# Cytoplasmic proteome of a Cryptococcus neoformans var. grubii clinical isolate grown in minimal medium (1 to 204 of 816)

Cryptococcus neoformans var. grubii (molecular type VNI) is an encapsulated yeast that causes cryptococcal meningitis, mostly in people with HIV/AIDS. Here a clinical isolate recovered from cerebrospinal fluid was grown in minimal medium without added iron or copper, as the baseline condition for a study of how these metals affect virulence. Cells were broken with glass beads, and the soluble (cytoplasmic) extract was digested with trypsin and analysed by label-free LC-MS/MS.

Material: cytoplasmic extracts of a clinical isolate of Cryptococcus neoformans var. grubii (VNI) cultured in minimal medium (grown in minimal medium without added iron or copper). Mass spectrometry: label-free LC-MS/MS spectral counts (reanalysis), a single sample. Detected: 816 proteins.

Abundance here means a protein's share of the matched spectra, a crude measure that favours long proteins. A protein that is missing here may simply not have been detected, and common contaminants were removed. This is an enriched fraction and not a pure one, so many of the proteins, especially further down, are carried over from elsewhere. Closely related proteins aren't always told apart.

| rank | gene name | protein | share (ppm) |
| --- | --- | --- | --- |
| 1 | CNAG_05258 | Glucose-methanol-choline oxidoreductase | 63000 |
| 2 | CNAG_03072 | phosphopyruvate hydratase | 41000 |
| 3 | CNAG_06770 | Fructose-bisphosphate aldolase | 21000 |
| 4 | CNAG_07561 | 6-phosphogluconate dehydrogenase, decarboxylating | 15000 |
| 5 | CNAG_02099 | Fatty acid synthase subunit beta, fungi type | 14000 |
| 6 | CNAG_06699 | Glyceraldehyde-3-phosphate dehydrogenase | 12000 |
| 7 | SSA1 | Transcriptional coregulator SSA1 | 11000 |
| 8 | CNAG_05918 | ATP synthase subunit beta | 11000 |
| 9 | CNAG_01890 | 5-methyltetrahydropteroyltriglutamate--homocysteine S-methyltransferase | 11000 |
| 10 | CNAG_04735 | Extracellular metalloproteinase | 10000 |
| 11 | CNAG_04625 | Cerevisin | 10000 |
| 12 | CNAG_01984 | Transaldolase | 9600 |
| 13 | CNAG_02100 | Fatty acid synthase subunit alpha, fungi type | 9300 |
| 14 | CNAG_05256 | Catalase | 9100 |
| 15 | CNAG_02748 | UTP--glucose-1-phosphate uridylyltransferase | 8400 |
| 16 | CNAG_05235 | Protein BMH2 | 8300 |
| 17 | CNAG_00165 | S-methyl-5'-thioadenosine phosphorylase | 8200 |
| 18 | CNAG_00139 | GST N-terminal domain-containing protein | 8100 |
| 19 | CNAG_07445 | Transketolase | 8000 |
| 20 | CNAG_01920 | Polyubiquitin | 7500 |
| 21 | CNAG_05907 | Pyruvate carboxylase | 7200 |
| 22 | CNAG_00886 | Adenosylhomocysteinase | 7000 |
| 23 | CNAG_03146 | Alpha-amylase | 6700 |
| 24 | CNAG_00879 | NAD-specific glutamate dehydrogenase | 6600 |
| 25 | CNAG_01558 | Chlorophyll synthesis pathway protein BchC | 6200 |
| 26 | CNAG_07745 | alcohol dehydrogenase | 6100 |
| 27 | CNAG_02182 | D-lactaldehyde dehydrogenase | 5800 |
| 28 | CNAG_00334 | non-chaperonin molecular chaperone ATPase | 5700 |
| 29 | CNAG_01577 | Glutamate dehydrogenase | 5600 |
| 30 | CNAG_03936 | NAD(P)H:quinone oxidoreductase, type IV | 5600 |
| 31 | CNAG_03891 | Hsp60-like protein | 5500 |
| 32 | CNAG_02673 | NAD dependent epimerase/dehydratase | 5400 |
| 33 | CNAG_01896 | Alcohol dehydrogenase (NADP ) | 5400 |
| 34 | CNAG_06313 | phosphoglucomutase (alpha-D-glucose-1,6-bisphosphate-dependent) | 5400 |
| 35 | CNAG_02035 | Triosephosphate isomerase | 5300 |
| 36 | CNAG_05750 | ATP synthase subunit alpha | 5100 |
| 37 | CNAG_03916 | Glucose-6-phosphate isomerase | 5100 |
| 38 | CNAG_00581 | Saccharopepsin | 5000 |
| 39 | CNAG_06923 | Phosphoketolase | 4900 |
| 40 | CNAG_04879 | Glycogen debranching enzyme | 4900 |
| 41 | CNAG_06605 | Small ribosomal subunit protein uS5 | 4800 |
| 42 | CNAG_05555 | 60S ribosomal protein L8 | 4600 |
| 43 | CNAG_02545 | Inorganic pyrophosphatase | 4500 |
| 44 | CNAG_00176 | Glutamate carboxypeptidase | 4300 |
| 45 | CNAG_03358 | Phosphoglycerate kinase | 4300 |
| 46 | CNAG_03245 | Glucose-6-phosphate 1-dehydrogenase | 4200 |
| 47 | CNAG_06208 | Heat shock 70kDa protein 4 | 4100 |
| 48 | CNAG_00640 | 40S ribosomal protein S4 | 4100 |
| 49 | CNAG_00061 | Citrate synthase | 3900 |
| 50 | CNAG_06443 | Heat shock 70 kDa protein C | 3800 |
| 51 | CNAG_03266 | malate dehydrogenase | 3800 |
| 52 | CNAG_00656 | Large subunit ribosomal protein L7e | 3800 |
| 53 | CNAG_04762 | Large subunit ribosomal protein L4e | 3800 |
| 54 | CNAG_03983 | Oxidoreductase | 3700 |
| 55 | CNAG_06840 | Elongation factor 2 | 3600 |
| 56 | CNAG_04640 | ATP-citrate synthase | 3600 |
| 57 | CNAG_04009 | Aminopeptidase 2 | 3500 |
| 58 | CNAG_03040 | Transketolase | 3500 |
| 59 | CNAG_01224 | Large subunit ribosomal protein L18-A | 3400 |
| 60 | CNAG_01152 | 40S ribosomal protein S6 | 3400 |
| 61 | SOD2 | Superoxide dismutase [Mn], mitochondrial | 3400 |
| 62 | CNAG_00417 | Elongation factor 1-gamma | 3300 |
| 63 | CNAG_01137 | Aconitate hydratase, mitochondrial | 3300 |
| 64 | CNAG_02925 | D-arabinitol 2-dehydrogenase | 3300 |
| 65 | CNAG_03225 | Malate dehydrogenase | 3200 |
| 66 | ADE16 | Bifunctional purine biosynthesis protein ADE16 | 3200 |
| 67 | CNAG_04192 | Phosphoribosylformylglycinamidine synthase | 3100 |
| 68 | CNAG_03627 | Peptidyl-prolyl cis-trans isomerase | 3100 |
| 69 | CNAG_03476 | Spermidine synthase | 3000 |
| 70 | CNAG_05199 | Iron-sulfur cluster biogenesis chaperone, mitochondrial | 2900 |
| 71 | CNAG_06088 | Aspartate aminotransferase | 2900 |
| 72 | CNAG_05725 | Ketol-acid reductoisomerase, mitochondrial | 2800 |
| 73 | CNAG_02234 | 60S ribosomal protein L6 | 2800 |
| 74 | CNAG_03674 | 2-oxoglutarate dehydrogenase, mitochondrial | 2800 |
| 75 | CNAG_07004 | Dihydrolipoyl dehydrogenase | 2800 |
| 76 | CNAG_04445 | 40S ribosomal protein S7 | 2700 |
| 77 | CNAG_00116 | 40S ribosomal protein S3 | 2700 |
| 78 | CNAG_05465 | Guanine nucleotide-binding protein subunit beta-like protein | 2700 |
| 79 | HAD1 | Probable phosphatase HAD1 | 2600 |
| 80 | CNAG_06432 | Probable acetate kinase | 2600 |
| 81 | ALA1 | Alanine--tRNA ligase | 2600 |
| 82 | CNAG_05351 | Phosphomannomutase | 2600 |
| 83 | CNAG_03780 | Small subunit ribosomal protein S16 | 2600 |
| 84 | CNAG_01820 | Pyruvate kinase | 2500 |
| 85 | CNAG_00034 | Large subunit ribosomal protein L9e | 2500 |
| 86 | CNAG_02144 | Ribosomal protein | 2500 |
| 87 | CNAG_04066 | Endoribonuclease L-PSP | 2500 |
| 88 | CNAG_00984 | Glucose and ribitol dehydrogenase | 2500 |
| 89 | RPS1 | Small ribosomal subunit protein eS1 | 2400 |
| 90 | CNAG_03486 | Peptidyl-prolyl cis-trans isomerase | 2400 |
| 91 | CNAG_05521 | Aldose reductase | 2300 |
| 92 | CNAG_01884 | Large subunit ribosomal protein L3 | 2300 |
| 93 | CNAG_00930 | Argininosuccinate synthase | 2300 |
| 94 | CNAG_04981 | Catalase | 2300 |
| 95 | CNAG_03739 | Large subunit ribosomal protein L10-like | 2200 |
| 96 | CNAG_01951 | Small subunit ribosomal protein S22-A | 2200 |
| 97 | CNAG_06231 | Large subunit ribosomal protein L13 | 2200 |
| 98 | CNAG_06900 | 2,3-bisphosphoglycerate-independent phosphoglycerate mutase | 2200 |
| 99 | CNAG_01339 | Presequence protease, mitochondrial | 2200 |
| 100 | CNAG_01216 | 6-phosphogluconolactonase | 2100 |
| 101 | CNAG_04851 | Transitional endoplasmic reticulum ATPase | 2100 |
| 102 | CNAG_01164 | glutamine--fructose-6-phosphate transaminase (isomerizing) | 2100 |
| 103 | CNAG_05462 | cytochrome-b5 reductase | 2100 |
| 104 | CNAG_04862 | Glutamate synthase | 2100 |
| 105 | CNAG_06101 | ADP/ATP translocase | 2100 |
| 106 | URE1 | Urease | 2100 |
| 107 | CNAG_02285 | Nucleoside diphosphate kinase | 2100 |
| 108 | CCP1 | Cytochrome c peroxidase, mitochondrial | 2000 |
| 109 | CNAG_00735 | aldehyde dehydrogenase (NAD(+)) | 2000 |
| 110 | RPS0 | Small ribosomal subunit protein uS2 | 2000 |
| 111 | CNAG_06240 | Protein disulfide-isomerase | 2000 |
| 112 | CNAG_05712 | 6,7-dimethyl-8-ribityllumazine synthase | 2000 |
| 113 | CNAG_01395 | Ribose-5-phosphate isomerase | 2000 |
| 114 | CNAG_03113 | Trehalose synthase | 1900 |
| 115 | CNE1 | Calnexin | 1900 |
| 116 | CNAG_03769 | Phosphotransferase | 1900 |
| 117 | CNAG_03812 | histidinol-phosphate transaminase | 1900 |
| 118 | CNAG_05059 | Pyruvate dehydrogenase E1 component subunit beta | 1800 |
| 119 | CNAG_06400 | Plasma membrane ATPase | 1800 |
| 120 | CNAG_02722 | Aldose reductase | 1800 |
| 121 | CNAG_04601 | Serine hydroxymethyltransferase | 1800 |
| 122 | CNAG_03725 | dTDP-4-dehydrorhamnose reductase | 1800 |
| 123 | CNAG_03000 | Small subunit ribosomal protein S19e | 1800 |
| 124 | CNAG_04883 | Small subunit ribosomal protein S18 | 1800 |
| 125 | CNAG_01648 | Histone H4 | 1700 |
| 126 | CNAG_04726 | 60S ribosomal protein L20 | 1700 |
| 127 | CNAG_02585 | VWFA domain-containing protein | 1700 |
| 128 | CNAG_02399 | Glutathione reductase | 1700 |
| 129 | CNAG_07363 | Isocitrate dehydrogenase | 1700 |
| 130 | CNAG_07559 | Glucose-6-phosphate 1-epimerase | 1700 |
| 131 | CNAG_04209 | Voltage-gated potassium channel protein beta-2 subunit | 1700 |
| 132 | CNAG_03507 | mitochondrial processing peptidase | 1700 |
| 133 | CNAG_06095 | Large subunit ribosomal protein L13e | 1700 |
| 134 | CNAG_04969 | UDP-glucose 6-dehydrogenase | 1700 |
| 135 | CNAG_05480 | Phosphotransferase | 1600 |
| 136 | CNAG_05134 | Ornithine aminotransferase | 1600 |
| 137 | CNAG_00057 | Fructose-1,6-bisphosphatase | 1600 |
| 138 | CNAG_04799 | Large subunit ribosomal protein L14e | 1600 |
| 139 | CNAG_02928 | Large subunit ribosomal protein L5e | 1600 |
| 140 | CNAG_00115 | Chlorophyll synthesis pathway protein BchC | 1600 |
| 141 | CNAG_06746 | Histone H2B | 1600 |
| 142 | CNAG_05602 | Multifunctional fusion protein | 1600 |
| 143 | CNAG_01893 | Glutathione S-transferase omega-like 2 | 1500 |
| 144 | CNAG_00716 | Cytochrome c | 1500 |
| 145 | CNAG_05068 | GTP-binding protein ypt1 | 1500 |
| 146 | CNAG_06633 | Small subunit ribosomal protein S15 | 1500 |
| 147 | CNAG_02331 | Small subunit ribosomal protein S9 | 1500 |
| 148 | CNAG_03554 | Coatomer subunit alpha | 1500 |
| 149 | INO1 | Inositol-3-phosphate synthase | 1500 |
| 150 | CNAG_06811 | Large subunit ribosomal protein L22e | 1500 |
| 151 | CNAG_03935 | Endothelin-converting enzyme | 1400 |
| 152 | CNAG_02133 | 6-phosphogluconolactonase | 1400 |
| 153 | CNAG_05638 | Dienelactone hydrolase domain-containing protein | 1400 |
| 154 | CNAG_02918 | acetyl-CoA C-acetyltransferase | 1400 |
| 155 | CNAG_07863 | 26S proteasome regulatory subunit RPN1 | 1400 |
| 156 | CNAG_00441 | Inosine-5'-monophosphate dehydrogenase | 1400 |
| 157 | CNAG_02418 | asparagine--tRNA ligase | 1400 |
| 158 | CNAG_01750 | Transcriptional coregulator SSA1 | 1400 |
| 159 | CNAG_05759 | Acetyl-CoA carboxylase/biotin carboxylase | 1400 |
| 160 | CNAG_03588 | Alpha-aminoadipate reductase | 1400 |
| 161 | CNAG_00779 | Large subunit ribosomal protein L27e | 1400 |
| 162 | CNAG_05904 | Small subunit ribosomal protein S14 | 1300 |
| 163 | CNAG_04443 | Dienelactone hydrolase domain-containing protein | 1300 |
| 164 | CNAG_06764 | Short-chain dehydrogenase | 1300 |
| 165 | CNAG_00126 | 2-deoxy-D-gluconate 3-dehydrogenase | 1300 |
| 166 | CNAG_03948 | NAD(P)H:quinone oxidoreductase, type IV | 1300 |
| 167 | CNAG_03053 | Large subunit ribosomal protein L23 | 1300 |
| 168 | CNAG_03706 | Serine/threonine-protein phosphatase | 1300 |
| 169 | CNAG_04448 | Ribosomal protein L19 | 1300 |
| 170 | CNAG_00264 | Nuclease I | 1300 |
| 171 | CNAG_01990 | Small subunit ribosomal protein S5 | 1300 |
| 172 | CNAG_00136 | Ubiquitin-activating enzyme E1 1 | 1300 |
| 173 | CNAG_06447 | Large subunit ribosomal protein L22 | 1300 |
| 174 | CNAG_01464 | nitric oxide dioxygenase | 1300 |
| 175 | CNAG_03747 | Large subunit ribosomal protein L27Ae | 1300 |
| 176 | CNAG_02685 | FAS1 domain-containing protein | 1300 |
| 177 | CNAG_00121 | Glycerol-3-phosphate dehydrogenase | 1200 |
| 178 | CNAG_00992 | homocitrate synthase | 1200 |
| 179 | CNAG_04179 | Lysine--tRNA ligase | 1200 |
| 180 | CNAG_03412 | chitinase | 1200 |
| 181 | CNAG_01912 | Glutamine-dependent NAD(+) synthetase | 1200 |
| 182 | CNAG_01981 | Sulfide:quinone oxidoreductase, mitochondrial | 1200 |
| 183 | CNAG_00672 | Small subunit ribosomal protein S11 | 1200 |
| 184 | ADE57 | Bifunctional purine biosynthetic protein ADE5,7 | 1200 |
| 185 | CNAG_03482 | Peroxiredoxin (Alkyl hydroperoxide reductase subunit C) | 1200 |
| 186 | CNAG_04189 | Succinate dehydrogenase [ubiquinone] flavoprotein subunit, mitochondrial | 1200 |
| 187 | CNAG_04001 | Proteasome subunit alpha type | 1200 |
| 188 | CNAG_06489 | Adenosine kinase | 1200 |
| 189 | CNAG_05496 | 2-isopropylmalate synthase | 1200 |
| 190 | CNAG_05232 | Large subunit ribosomal protein L8 | 1200 |
| 191 | CNAG_05070 | assimilatory sulfite reductase (NADPH) | 1200 |
| 192 | CNAG_02091 | Nucleosome assembly protein 1-like 1 | 1200 |
| 193 | CNAG_02485 | ATP synthase subunit gamma | 1200 |
| 194 | CNAG_01865 | Aminotransferase class I/classII large domain-containing protein | 1100 |
| 195 | CNAG_06666 | Alpha-1,4 glucan phosphorylase | 1100 |
| 196 | CNAG_00771 | Large subunit ribosomal protein L29 | 1100 |
| 197 | CNAG_01547 | WD-repeat protein | 1100 |
| 198 | CNAG_01291 | Nucleic acid-binding protein | 1100 |
| 199 | CNAG_01170 | Small subunit ribosomal protein S17 | 1100 |
| 200 | CNAG_02974 | Voltage-dependent anion channel protein 2 | 1100 |
| 201 | CNAG_03232 | Lactamase | 1100 |
| 202 | CNAG_01153 | Small subunit ribosomal protein S13e | 1100 |
| 203 | CNAG_06026 | Aspartate aminotransferase | 1100 |
| 204 | CNAG_03322 | UDP-glucuronic acid decarboxylase 1 | 1100 |

A glucose-methanol-choline oxidoreductase leads, followed by core glycolytic enzymes such as enolase (phosphopyruvate hydratase), fructose-bisphosphate aldolase and glyceraldehyde-3-phosphate dehydrogenase. Pentose phosphate enzymes (6-phosphogluconate dehydrogenase, transaldolase, transketolase), both subunits of the fungal fatty acid synthase, catalase and Hsp70-family chaperones are also prominent. The vacuolar proteases cerevisin and saccharopepsin and an extracellular metalloproteinase also appear, so the soluble extract is not restricted to the cytosol proper. The values are each protein's percentage share of total spectra in a single replicate, not absolute amounts.